## Bacteroides thetaiotaomicron BT_3630, Putative lipoprotein

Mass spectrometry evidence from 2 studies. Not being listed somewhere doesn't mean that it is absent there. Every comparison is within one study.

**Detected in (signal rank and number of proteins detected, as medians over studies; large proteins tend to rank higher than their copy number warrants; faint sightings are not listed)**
- cultured cells  rank 760 of 1900 (1 study)

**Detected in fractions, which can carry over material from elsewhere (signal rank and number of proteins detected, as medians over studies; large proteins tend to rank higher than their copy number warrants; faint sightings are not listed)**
- cultured cells, membranes  rank 700 of 3200 (1 study)

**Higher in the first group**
- Bacteroides thetaiotaomicron VPI-5482 cultures in minimal medium; egg-white protein vs yeast protein as sole carbon source: 6.6× (n=4)

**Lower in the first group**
- Bacteroides thetaiotaomicron VPI-5482 cultures in minimal medium; egg-white protein vs glucose as sole carbon source: 2.8× (n=3)
- Bacteroides thetaiotaomicron VPI-5482 cultures in minimal medium; mucin vs glucose as sole carbon source: 3.2× (n=3)
- Bacteroides thetaiotaomicron VPI-5482 cultures in minimal medium; soy protein vs glucose as sole carbon source: 2.4× (n=3)
- Bacteroides thetaiotaomicron VPI-5482 cultures in minimal medium; yeast protein vs glucose as sole carbon source: 18× (n=3)